# Cybc1 (Cytochrome b-245 chaperone 1) in Rattus norvegicus

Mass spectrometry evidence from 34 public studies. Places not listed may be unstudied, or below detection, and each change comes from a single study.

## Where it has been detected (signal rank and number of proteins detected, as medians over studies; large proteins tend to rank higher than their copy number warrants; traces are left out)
- NR8383 cells [no. 860 of 3700 (2 studies, 500 to 1200)]
- NR8383 macrophages [no. 570 of 1300 (1 study)]
- INS-1E cells [no. 1800 of 10000 (1 study)]
- biotube graft [no. 920 of 1600 (1 study)]
- glomerulus [no. 1800 of 6200 (1 study)]
- thymus [no. 1500 of 3800 (1 study)]
- cultured neuronal cells [no. 2000 of 6300 (1 study)]
- bone marrow mesenchymal stromal cells [no. 2200 of 7300 (1 study)]
- spinal cord [no. 2000 of 5500 (4 studies, 1300 to 2600)]
- kidney tubules [no. 2100 of 5900 (1 study)]
- liver [no. 2000 of 5600 (2 studies, 1600 to 2400)]
- prostate [no. 1700 of 3900 (1 study)]
- cardiomyocyte-neuron co-culture [no. 1400 of 2500 (1 study)]
- spleen [no. 1500 of 2600 (1 study)]
- kidney [no. 2800 of 7600 (2 studies, 1700 to 3900)]
- RCS cells [no. 2000 of 3400 (1 study)]
- astrocytes [no. 2100 of 3700 (1 study)]
- INS-1 832/13 cells [no. 2100 of 3200 (1 study)]
- heart [no. 3200 of 6400 (3 studies, 2800 to 4100)]
- lateral septum [no. 2500 of 3800 (1 study)]
- oligodendrocyte precursor cells [no. 2400 of 3400 (1 study)]
- heart primordium [no. 3800 of 7200 (1 study)]
- primitive heart tube [no. 4000 of 7100 (1 study)]
- hippocampus [no. 4400 of 8500 (2 studies, 4100 to 4700)]
- neurointermediate lobe of pituitary [no. 4100 of 7400 (2 studies, 3800 to 4400)]

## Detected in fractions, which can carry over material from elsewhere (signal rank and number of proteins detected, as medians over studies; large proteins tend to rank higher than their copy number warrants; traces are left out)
- INS-1E cells, membranes [no. 840 of 9300 (1 study)]
- L6 myoblasts, membranes [no. 800 of 6200 (1 study)]
- INS-1E cells, nucleus [no. 2300 of 9300 (1 study)]

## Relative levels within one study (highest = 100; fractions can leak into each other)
- fractions of INS-1E cells: membranes 100, whole 43, nucleus 31

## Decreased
- 3 days of differentiation vs undifferentiated myoblasts, in membrane-enriched fraction of rat L6 myoblast cell line differentiated into myotubes: 1.5-fold (n=3)
- 7-day myotubes vs undifferentiated myoblasts, in membrane-enriched fraction of rat L6 myoblast cell line differentiated into myotubes: 1.8-fold (n=3)

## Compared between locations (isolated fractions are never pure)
- cardiac fibroblasts vs cardiomyocytes, in Rattus norvegicus: 1.6-fold higher (n=3)
- membrane fraction vs total lysate, in Rattus norvegicus INS-1E cells: 2-fold higher (n=3)

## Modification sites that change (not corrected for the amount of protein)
- S168 and/or S170 phosphorylation (Q6AYA6): aripiprazole vs untreated, in differentiated rat L6 myotubes: 1.8-fold higher (n=4)
- S168 and/or S170 phosphorylation (Q6AYA6): hyperosmotic stress vs untreated, in differentiated rat L6 myotubes: 2.4-fold lower (n=3)